## Nes Nestin in Mus musculus [Q6P5H2] (entries 1 to 195 of 390)

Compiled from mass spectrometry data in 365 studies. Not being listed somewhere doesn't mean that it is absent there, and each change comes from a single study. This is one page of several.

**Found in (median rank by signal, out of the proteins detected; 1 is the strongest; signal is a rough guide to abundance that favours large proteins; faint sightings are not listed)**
- spinal cord neural stem cells  rank 21 of 5400 (1 study)
- glomeruli  rank 35 of 9700 (1 study)
- muscle satellite cells  rank 20 of 2700 (1 study)
- MH22a cells  rank 54 of 6300 (1 study)
- TtT/GF cells  rank 33 of 2000 (1 study)
- cortical astrocytes  rank 52 of 3900 (2 studies, 50 to 53)
- primary myoblasts  rank 64 of 5000 (2 studies, 50 to 77)
- NCU10K cells  rank 57 of 3600 (1 study)
- cardiac endothelial cells  rank 53 of 2100 (1 study)
- embryo head  rank 100 of 7400 (1 study)
- ML-1 cells  rank 130 of 7000 (1 study)
- podocytes  rank 130 of 5500 (2 studies, 36 to 220)
- diaphragm  rank 140 of 6100 (1 study)
- neocortex  rank 130 of 5100 (1 study)
- B16-F10 cells  rank 160 of 7400 (1 study)
- CLU177 cells  rank 140 of 4100 (1 study)
- E0771 cells  rank 180 of 6000 (1 study)
- C2C12 myotubes  rank 150 of 3700 (4 studies, 45 to 180)
- kidney glomerulus  rank 230 of 8800 (1 study)
- neural progenitor cells  rank 120 of 2400 (3 studies, 18 to 1700)
- LLC cells  rank 190 of 5500 (1 study)
- C2C12 cells  rank 220 of 6100 (2 studies, 72 to 370)
- cortical neurons (Mus musculus with West Nile virus)  rank 200 of 4800 (1 study)
- renal proximal tubule cells  rank 140 of 2000 (1 study)
- KP-1 cells  rank 190 of 3600 (1 study)
- tail tendon  rank 160 of 2300 (1 study)
- glomerulus  rank 230 of 4200 (5 studies, 140 to 2000)
- forebrain  rank 320 of 7600 (1 study)
- posterior presomitic mesoderm  rank 340 of 7400 (1 study)
- mIMCD-3 cells  rank 290 of 5100 (2 studies, 220 to 360)
- anterior presomitic mesoderm  rank 360 of 7500 (1 study)
- spinal cord stem cell cultures  rank 290 of 4900 (1 study)
- Pfa1 embryonic fibroblasts  rank 180 of 1900 (1 study)
- somites  rank 370 of 7500 (1 study)
- sciatic nerve  rank 330 of 5500 (6 studies, 53 to 680)
- C2C12 myoblasts  rank 190 of 1700 (1 study)
- liver sinusoidal endothelial cells  rank 390 of 6500 (1 study)
- neural stem cells  rank 300 of 3600 (4 studies, 56 to 1700)
- bEnd.3 cells  rank 370 of 5300 (2 studies, 120 to 620)
- lung tumor-derived cells  rank 220 of 1800 (1 study)
- cortical cultures  rank 290 of 2700 (2 studies, 74 to 510)
- mesangial cells  rank 380 of 3500 (1 study)
- head  rank 490 of 5800 (1 study)
- embryonic cerebral cortex  rank 510 of 6200 (2 studies, 210 to 810)
- suprachiasmatic nucleus  rank 260 of 1500 (1 study)
- iKras PDAC cells  rank 510 of 5100 (1 study)
- B16 cells  rank 560 of 5600 (1 study)
- cortical cultures (Mus musculus with Human alphaherpesvirus 1)  rank 480 of 4100 (1 study)
- calvarial osteoblasts  rank 600 of 4800 (1 study)
- KPK cells  rank 520 of 3700 (1 study)
- Pfa1 cells  rank 560 of 4100 (1 study)
- adipose tissue  rank 720 of 6500 (1 study)
- muscle stem cells  rank 690 of 5900 (2 studies, 290 to 1100)
- CT26 cells  rank 420 of 2100 (1 study)
- cortico-hippocampal neurons  rank 570 of 3800 (1 study)
- fibroblasts  rank 750 of 6400 (2 studies, 110 to 1400)
- lens  rank 530 of 3200 (1 study)
- cardiac outflow tract  rank 780 of 6200 (1 study)
- liver endothelial cells  rank 660 of 4100 (1 study)
- RIL-175 cells  rank 470 of 1900 (1 study)
- brain endothelial cells  rank 650 of 3100 (7 studies, 220 to 2200)
- peripheral nerve  rank 640 of 2900 (1 study)
- J774A.1 cells  rank 920 of 5900 (1 study)
- glomerular endothelial cells  rank 790 of 4000 (1 study)
- embryonic fibroblasts  rank 860 of 4700 (25 studies, middle half 340 to 1500)
- lung  rank 970 of 5700 (19 studies, middle half 730 to 1800)
- pericytes  rank 940 of 5000 (1 study)
- mixed forebrain culture  rank 770 of 3300 (1 study)
- back skin  rank 820 of 3600 (1 study)
- immortalized bone marrow-derived macrophages  rank 940 of 4800 (2 studies, 780 to 1100)
- abscess interface (Mus musculus with Staphylococcus aureus)  rank 680 of 2200 (1 study)
- kidney abscess (Mus musculus with Staphylococcus aureus)  rank 670 of 2100 (1 study)
- cytotoxic T cells  rank 1200 of 6800 (2 studies)
- tibialis anterior muscle  rank 800 of 3000 (1 study)
- cortical neurons  rank 1100 of 5500 (7 studies, 200 to 2400)
- Neuro-2a cells  rank 1100 of 5200 (4 studies, 660 to 3100)
- MEF cells  rank 1100 of 5100 (1 study)
- lung fibroblasts  rank 1300 of 7100 (1 study)
- aortic arch  rank 730 of 1900 (2 studies, 270 to 1200)
- gonadal white adipocytes  rank 1400 of 7600 (1 study)
- hippocampal neurons  rank 1400 of 7300 (2 studies, 730 to 2100)
- BMA3.1A7 cells  rank 1300 of 5500 (1 study)
- cancer-associated fibroblasts  rank 1300 of 5500 (1 study)
- gastruloids  rank 1300 of 5500 (1 study)
- lung adenocarcinoma cells  rank 1300 of 5500 (1 study)
- kidney cortex  rank 780 of 1800 (1 study)
- heart  rank 1200 of 4500 (19 studies, middle half 1100 to 2200)
- cortical projection neurons  rank 720 of 1400 (1 study)
- NIH-3T3 cells  rank 1500 of 5800 (4 studies, 1100 to 2600)
- orthotopic ovarian tumor  rank 590 of 930 (1 study)
- cardiomyocytes  rank 1500 of 5800 (2 studies, 920 to 2100)
- hippocampal slice culture  rank 840 of 1800 (1 study)
- lung endothelial cells  rank 620 of 900 (1 study)
- dorsal root ganglion  rank 1900 of 7900 (3 studies, 130 to 2100)
- primary neurons  rank 1500 of 5000 (2 studies, 600 to 2500)
- embryo  rank 1600 of 5700 (1 study)
- astrocytes  rank 1800 of 6800 (2 studies, 640 to 3000)
- mammary tumor cells  rank 1200 of 2700 (1 study)
- flexor digitorum brevis muscle  rank 920 of 1700 (1 study)
- superior mesenteric artery  rank 1100 of 2400 (1 study)
- lung tumor  rank 1600 of 5000 (2 studies, 950 to 2300)
- aorta  rank 1500 of 4000 (4 studies, 690 to 2100)
- tendon  rank 1300 of 3000 (2 studies, 340 to 2200)
- aortic root  rank 1200 of 2400 (1 study)
- muscle  rank 1400 of 3500 (1 study)
- small intestine  rank 1900 of 6000 (2 studies, 660 to 3100)
- forepaw  rank 1400 of 3500 (1 study)
- bone marrow-derived macrophages  rank 1900 of 6200 (8 studies, middle half 1000 to 3200)
- soleus muscle  rank 1700 of 4500 (6 studies, 1000 to 2200)
- heart left ventricle  rank 1700 of 4600 (4 studies, 1300 to 2500)
- blood plasma  rank 1300 of 2400 (1 study)
- tenocytes  rank 2100 of 6200 (1 study)
- muscle-tendon junction  rank 1600 of 3400 (1 study)
- skeletal muscle  rank 1600 of 3800 (7 studies, 550 to 3600)
- quadriceps muscle  rank 1700 of 3700 (2 studies, 1400 to 2000)
- gastrocnemius muscle  rank 1800 of 4100 (3 studies, 71 to 2400)
- circle of Willis  rank 1800 of 4000 (1 study)
- cultured microglia  rank 2300 of 7000 (1 study)
- epididymal white adipose tissue  rank 2200 of 6200 (3 studies, 1900 to 2500)
- cortical GFP-negative cells  rank 1800 of 3900 (2 studies, 1200 to 2400)
- cerebral microvessels  rank 1400 of 2300 (1 study)
- kidney  rank 2200 of 5800 (18 studies, middle half 2000 to 2700)
- small cell lung cancer cells  rank 2200 of 5700 (1 study)
- blood progenitor cells  rank 2700 of 8300 (1 study)
- embryonic stem cells  rank 2200 of 5000 (13 studies, middle half 1500 to 2900)
- kidney tubules  rank 2500 of 6100 (2 studies, 2200 to 2700)
- colon epithelial cells  rank 2500 of 6200 (2 studies, 750 to 4300)
- immortalized macrophages  rank 1900 of 3400 (2 studies, 1000 to 2800)
- thoracic aorta  rank 2900 of 7900 (1 study)
- kidney medullary cells  rank 2100 of 4200 (1 study)
- colon  rank 3000 of 8200 (4 studies, 2400 to 5700)
- jejunum  rank 2700 of 6700 (2 studies, 1900 to 3600)
- subcutaneous white adipose tissue  rank 2800 of 7100 (2 studies, 2700 to 3000)
- pancreatic epithelial cells  rank 2500 of 5400 (1 study)
- spinal cord  rank 2500 of 5400 (2 studies, 1700 to 3300)
- hippocampus  rank 2800 of 6900 (4 studies, 1200 to 5000)
- left ventricle  rank 2400 of 4900 (4 studies, 2000 to 3000)
- extensor digitorum longus muscle  rank 2000 of 3400 (2 studies, 1100 to 2900)
- cerebrospinal fluid  rank 1800 of 2800 (1 study)
- gonadal adipose tissue  rank 2800 of 6400 (1 study)
- spermatogonia  rank 2800 of 5900 (2 studies, 2500 to 3000)
- intestine  rank 3200 of 7800 (2 studies, 1700 to 4800)
- brown adipose tissue  rank 2700 of 5300 (6 studies, 1700 to 4000)
- left atrium  rank 2800 of 5500 (1 study)
- stomach  rank 3400 of 7700 (2 studies, 2500 to 4200)
- lung neutrophils  rank 2400 of 3800 (1 study)
- right ventricle  rank 2800 of 4900 (3 studies, 2600 to 3100)
- fetal liver HSPCs  rank 2500 of 3800 (1 study)
- liver  rank 3200 of 6000 (15 studies, middle half 2500 to 3800)
- brain  rank 3300 of 6400 (8 studies, middle half 2100 to 4000)
- ovary  rank 3500 of 6900 (2 studies, 2700 to 4300)
- right atrium  rank 3100 of 5500 (1 study)
- retina  rank 3500 of 6800 (2 studies, 2100 to 4900)
- cerebral cortex  rank 3100 of 5400 (4 studies, 1200 to 5500)
- spleen  rank 3600 of 7000 (4 studies, 2100 to 3900)
- retinal progenitor cells  rank 3000 of 4700 (1 study)
- neuroblastoma tumor  rank 4000 of 8200 (2 studies, 3000 to 4900)
- thalamus  rank 4100 of 8800 (1 study)
- prefrontal cortex  rank 3300 of 5500 (2 studies, 2900 to 3800)
- pluripotent stem cells  rank 3800 of 7000 (1 study)
- subcutaneous adipose tissue  rank 4400 of 8700 (1 study)
- large intestine  rank 4100 of 7300 (1 study)
- visceral adipose tissue  rank 4500 of 8700 (1 study)
- pancreas  rank 4100 of 7000 (3 studies, 390 to 4100)
- ileum  rank 3800 of 6100 (1 study)
- striatum  rank 4600 of 8300 (2 studies, 4500 to 4700)
- microglia  rank 4400 of 7400 (3 studies, 1200 to 5100)
- cerebellum  rank 4400 of 6900 (1 study)
- proximal colon  rank 4100 of 5900 (1 study)

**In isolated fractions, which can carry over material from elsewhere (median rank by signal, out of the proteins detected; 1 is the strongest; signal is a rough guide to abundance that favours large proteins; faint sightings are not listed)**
- neocortex, polysomes  rank 3 of 2000 (1 study)
- C2C12 myotubes, culture medium  rank 10 of 1200 (1 study)
- C2C12 cells, nucleus  rank 28 of 5800 (1 study)
- pancreas, extracellular matrix-enriched fraction  rank 25 of 1200 (1 study)
- early differentiated embryonic stem cells, chromatin  rank 54 of 4200 (1 study)
- brain, RNA-bound proteins (XRNAX)  rank 25 of 670 (1 study)
- astrocytes, culture medium  rank 60 of 3400 (1 study)
- neocortex, 80S ribosomes  rank 54 of 2200 (1 study)
- spinal cord, insoluble fraction  rank 140 of 3800 (1 study)
- 9091 pancreatic cancer cells, culture medium  rank 130 of 2700 (1 study)
- epiblast stem cells, chromatin  rank 160 of 4000 (1 study)
- small intestinal epithelial cells, membranes  rank 300 of 6400 (1 study)
- pancreatic cancer cells, cell surface  rank 120 of 590 (1 study)
- primary myoblasts, cytoplasm  rank 400 of 3800 (1 study)
- bone marrow, membranes  rank 620 of 8900 (1 study)
- iKras PDAC cells, OOPS organic phase  rank 400 of 2600 (1 study)
- bone marrow, cytoplasm  rank 690 of 8000 (1 study)
- pancreas, soluble fraction  rank 520 of 4000 (1 study)
- 8661 pancreatic cancer cells, culture medium  rank 440 of 2600 (1 study)
- J774 macrophages, light membranes  rank 510 of 3100 (1 study)
- skeletal muscle, insoluble fraction  rank 410 of 1800 (1 study)
- pluripotent stem cells, chromatin  rank 800 of 5600 (1 study)
- iKras PDAC cells, RNA-bound proteins (OOPS interface)  rank 500 of 2200 (1 study)
- frontal cortex, synaptosomes  rank 620 of 3000 (1 study)
- pancreatic cancer cells, culture medium  rank 690 of 2800 (1 study)
- lung, nuclear extract  rank 1200 of 7400 (1 study)